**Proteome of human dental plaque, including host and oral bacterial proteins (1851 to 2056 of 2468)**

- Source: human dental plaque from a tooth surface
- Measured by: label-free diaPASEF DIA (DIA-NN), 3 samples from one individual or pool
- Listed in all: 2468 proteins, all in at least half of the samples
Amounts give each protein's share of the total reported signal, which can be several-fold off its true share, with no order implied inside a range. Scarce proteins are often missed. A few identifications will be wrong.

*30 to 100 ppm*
gene or accession	protein name	organism
ACLY	ATP-citrate synthase	Homo sapiens
ADH7	All-trans-retinol dehydrogenase [NAD(+)] ADH7	Homo sapiens
AFM	Afamin	Homo sapiens
AN27039_1010		
AN27039_1019		
AN27039_1023		
AN27039_1247		
AN27039_2552		
AN27039_3006		
AN27039_3092		
arcA		
arcA	Arginine deiminase	Streptococcus sanguinis
argF_1	Ornithine carbamoyltransferase	Actinomyces viscosus
argJ	Arginine biosynthesis bifunctional protein ArgJ	Actinomyces viscosus
asnS	Asparagine--tRNA ligase	Streptococcus mitis
aspS	Aspartate--tRNA(Asp/Asn) ligase	Neisseria sicca
BKH13_07300	DUF4193 domain-containing protein	Actinomyces naeslundii
C1R	Complement C1r subcomponent	Homo sapiens
C4BPA	C4b-binding protein alpha chain	Homo sapiens
CAPNS1	Calpain small subunit 1	Homo sapiens
carB	Carbamoyl phosphate synthase large chain	Actinomyces viscosus
CD5L	CD5 antigen-like	Homo sapiens
CHI3L1	Chitinase-3-like protein 1	Homo sapiens
citF	Citrate lyase alpha chain	Fusobacterium nucleatum
CLI71_10720	3-phosphoglycerate dehydrogenase	Prevotella intermedia
CLINT1	Clathrin interactor 1	Homo sapiens
CMPK1	UMP-CMP kinase	Homo sapiens
CNN2	Calponin-2	Homo sapiens
CRYBG1	Beta/gamma crystallin domain-containing protein 1	Homo sapiens
CTTN	Src substrate cortactin	Homo sapiens
cutC	PF03932 family protein CutC	Actinomyces viscosus
CYK00_05200	Aldehyde-alcohol dehydrogenase	Neisseria sicca
CYK00_06760	Glutamate dehydrogenase	Neisseria sicca
CYK00_08345	Citrate synthase	Neisseria sicca
CYK00_08765	Isocitrate dehydrogenase [NADP]	Neisseria sicca
CYK00_09880	ABC transporter substrate-binding protein	Neisseria sicca
CYK00_11740	Putrescine-binding periplasmic protein	Neisseria sicca
CYK00_12040	NAD(P) transhydrogenase subunit alpha	Neisseria sicca
DNM2	Dynamin-2	Homo sapiens
DSC2	Desmocollin-2	Homo sapiens
DSTN	Destrin	Homo sapiens
DYNLRB1	Dynein light chain roadblock-type 1	Homo sapiens
ECHS1	Enoyl-CoA hydratase, mitochondrial	Homo sapiens
EEF1B2	Elongation factor 1-beta	Homo sapiens
efp	Elongation factor P	Tannerella forsythia
EIF2S3	Eukaryotic translation initiation factor 2 subunit 3	Homo sapiens
EII39_02245	Glucokinase	Streptococcus sanguinis
EII39_03730	Stress response regulator gls24 homolog	Streptococcus sanguinis
EII39_06045	NADP-dependent glyceraldehyde-3-phosphate dehydrogenase	Streptococcus sanguinis
EII39_08635	PTS system mannose-specific EIIAB component	Streptococcus sanguinis
EII39_08645	PTS mannose/fructose/sorbose transporter family subunit IID	Streptococcus sanguinis
EII39_10325	DUF4479 domain-containing protein	Streptococcus sanguinis
engA		
EPRS1	Bifunctional glutamate/proline--tRNA ligase	Homo sapiens
FASN	Fatty acid synthase	Homo sapiens
FCGR3B	Low affinity immunoglobulin gamma Fc region receptor III-B	Homo sapiens
fepB	Ferrienterobactin-binding periplasmic protein	Actinomyces viscosus
ffh	Signal recognition particle protein	Prevotella intermedia
FKBP3	Peptidyl-prolyl cis-trans isomerase FKBP3	Homo sapiens
FLNB	Filamin-B	Homo sapiens
folD		
folE2	GTP cyclohydrolase FolE2	Neisseria sicca
ftsA	Cell division protein FtsA	Streptococcus sanguinis
fur	Ferric uptake regulation protein	Neisseria sicca
GBP1	Guanylate-binding protein 1	Homo sapiens
gcvT	Aminomethyltransferase	Neisseria sicca
glgC	Glucose-1-phosphate adenylyltransferase	Streptococcus sanguinis
glyS	Glycine--tRNA ligase beta subunit	Neisseria sicca
GPD2	Glycerol-3-phosphate dehydrogenase, mitochondrial	Homo sapiens
gpsB	Cell cycle protein GpsB	Streptococcus sanguinis
GRB2	Growth factor receptor-bound protein 2	Homo sapiens
gsiB_1	Glutathione-binding protein gsiB	Actinomyces viscosus
hfq	RNA-binding protein Hfq	Neisseria sicca
HK2	Hexokinase-2	Homo sapiens
HMOX2	Heme oxygenase 2	Homo sapiens
HNRNPM	Heterogeneous nuclear ribonucleoprotein M	Homo sapiens
HSD17B12	Very-long-chain 3-oxoacyl-CoA reductase	Homo sapiens
HSPA4	Heat shock 70 kDa protein 4	Homo sapiens
IFI16	Gamma-interferon-inducible protein 16	Homo sapiens
IGKV2-28	Immunoglobulin kappa variable 2-28	Homo sapiens
IGLL5	Immunoglobulin lambda-like polypeptide 5	Homo sapiens
IGLV1-47	Immunoglobulin lambda variable 1-47	Homo sapiens
ilvA_1	L-threonine dehydratase	Actinomyces viscosus
ilvB	Acetolactate synthase	Neisseria sicca
ilvD	Dihydroxy-acid dehydratase	Neisseria sicca
infA	Translation initiation factor IF-1	Neisseria sicca
infB	Translation initiation factor IF-2	Streptococcus sanguinis
kdd	L-erythro-3,5-diaminohexanoate dehydrogenase	Fusobacterium nucleatum
KLK7	Kallikrein-7	Homo sapiens
KRT73	Keratin, type II cytoskeletal 73	Homo sapiens
LAMC2	Laminin subunit gamma-2	Homo sapiens
LBR	Delta(14)-sterol reductase LBR	Homo sapiens
LGALS1	Galectin-1	Homo sapiens
LMNB2	Lamin-B2	Homo sapiens
LMO7	LIM domain only protein 7	Homo sapiens
manX	PTS system mannose-specific EIIAB component	Streptococcus mitis
map	Methionine aminopeptidase	Streptococcus sanguinis
NACA	Nascent polypeptide-associated complex subunit alpha, muscle-specific form	Homo sapiens
nagB	Glucosamine-6-phosphate deaminase	Actinomyces viscosus
NAGK	N-acetyl-D-glucosamine kinase	Homo sapiens
nanE	Putative N-acetylmannosamine-6-phosphate 2-epimerase	Actinomyces viscosus
NONO	Non-POU domain-containing octamer-binding protein	Homo sapiens
OLFM4	Olfactomedin-4	Homo sapiens
PDAP1	28 kDa heat- and acid-stable phosphoprotein	Homo sapiens
PDCD6	Programmed cell death protein 6	Homo sapiens
PDXK	Pyridoxal kinase	Homo sapiens
PLBD1	Phospholipase B-like 1	Homo sapiens
PLS3	Plastin-3	Homo sapiens
PPP1CA	Serine/threonine-protein phosphatase PP1-alpha catalytic subunit	Homo sapiens
PRKACA	cAMP-dependent protein kinase catalytic subunit alpha	Homo sapiens
PROS1	Vitamin K-dependent protein S	Homo sapiens
PSMA2	Proteasome subunit alpha type-2	Homo sapiens
PSMA6	Proteasome subunit alpha type-6	Homo sapiens
PTBP1	Polypyrimidine tract-binding protein 1	Homo sapiens
PTPN6	Tyrosine-protein phosphatase non-receptor type 6	Homo sapiens
purE	N5-carboxyaminoimidazole ribonucleotide mutase	Streptococcus mitis
purM	Phosphoribosylformylglycinamidine cyclo-ligase	Neisseria sicca
QPCT	Glutaminyl-peptide cyclotransferase	Homo sapiens
RAB14	Ras-related protein Rab-14	Homo sapiens
RALB	Ras-related protein Ral-B	Homo sapiens
RAN	GTP-binding nuclear protein Ran	Homo sapiens
RBMX	RNA-binding motif protein, X chromosome	Homo sapiens
RNASET2	Ribonuclease T2	Homo sapiens
RNH1	Ribonuclease inhibitor	Homo sapiens
RPL10	Large ribosomal subunit protein uL16	Homo sapiens
RPL23	Large ribosomal subunit protein uL14	Homo sapiens
RPL27	Large ribosomal subunit protein eL27	Homo sapiens
RPL28	Large ribosomal subunit protein eL28	Homo sapiens
rplF	Large ribosomal subunit protein uL6	Neisseria sicca
rplF	Large ribosomal subunit protein uL6	Prevotella intermedia
rplO	Large ribosomal subunit protein uL15	Streptococcus sanguinis
RPLP0	Large ribosomal subunit protein uL10	Homo sapiens
rpmB	Large ribosomal subunit protein bL28	Fusobacterium nucleatum
rpmH	Large ribosomal subunit protein bL34	Neisseria sicca
rpoA	DNA-directed RNA polymerase subunit alpha	Streptococcus sanguinis
rpoB	DNA-directed RNA polymerase subunit beta	Fusobacterium nucleatum
rpoC	DNA-directed RNA polymerase subunit beta'	Streptococcus sanguinis
RPS4X	Small ribosomal subunit protein eS4, X isoform	Homo sapiens
RPS7	Small ribosomal subunit protein eS7	Homo sapiens
rpsD	Small ribosomal subunit protein uS4	Fusobacterium nucleatum
rpsN		
sarA_2	Oligopeptide-binding protein SarA	Streptococcus sanguinis
SCP2	Sterol carrier protein 2	Homo sapiens
SERPINB13	Serpin B13	Homo sapiens
serS	Serine--tRNA ligase	Neisseria sicca
SLC4A1	Band 3 anion transport protein	Homo sapiens
SLK	STE20-like serine/threonine-protein kinase	Homo sapiens
SMIM3I_00031	Succinyl-CoA synthetase, alpha subunit-related enzyme	Streptococcus mitis
SMIM3I_01645	Oxygen-insensitive NAD(P)H nitroreductase / Dihydropteridine reductase	Streptococcus mitis
SMIM3I_01698	Methylenetetrahydrofolate reductase	Streptococcus mitis
SMIM3I_01869	Putative ATP-dependent Clp proteinase (ATP-binding subunit)	Streptococcus mitis
SNRPB	Small nuclear ribonucleoprotein-associated proteins B and B'	Homo sapiens
SPCS2	Signal peptidase complex subunit 2	Homo sapiens
sucC	Succinate--CoA ligase [ADP-forming] subunit beta	Neisseria sicca
TBCA	Tubulin-specific chaperone A	Homo sapiens
TCP1	T-complex protein 1 subunit alpha	Homo sapiens
tig	Trigger factor	Streptococcus sanguinis
TJP1	Tight junction protein 1	Homo sapiens
TMEM43	Transmembrane protein 43	Homo sapiens
TMPRSS11B	Transmembrane protease serine 11B	Homo sapiens
trpS	Tryptophan--tRNA ligase	Neisseria sicca
typA	Large ribosomal subunit assembly factor BipA	Neisseria sicca
UGGT1	UDP-glucose:glycoprotein glucosyltransferase 1	Homo sapiens
UPI000017CF93		
UPI00001BEB70		
UPI000039AC37		
UPI00004C68EF		
UPI0001CC54AE		
UPI0001CC55BA		
UPI0001DDC5C3		
UPI0001DDC5E3		
UPI0001DDC98D		
UPI0001F13B99		
UPI0001F14B36		
UPI0001F88BC9		
UPI0001F893A3		
UPI0001F89A14		
UPI0002582EFB		
UPI000258349D		
UPI0002583775		
UPI0002583B11		
UPI000280D5E7		
UPI0003651B06		
UPI0004D8641E		
UPI0005E57067		
UPI00066AB764		
UPI00077CF43F		
UPI000BBD3173		
UPI000F77CCCC		
UPI000F77DB21		
UPI000F788325		
UPI0020006300		
UPI0020009E20		
UPI002000FC06		
UPI002001BC0F		
UPI002001CB97		
UPI0025526C9C		
UPI002552C188		
UPI0025540D38		
UPI00290FDFD0		
UPI0029120E43		
UPI002915793B		
upp		
upp	Uracil phosphoribosyltransferase	Streptococcus sanguinis
UQCRH	Cytochrome b-c1 complex subunit 6, mitochondrial	Homo sapiens
ZYX	Zyxin	Homo sapiens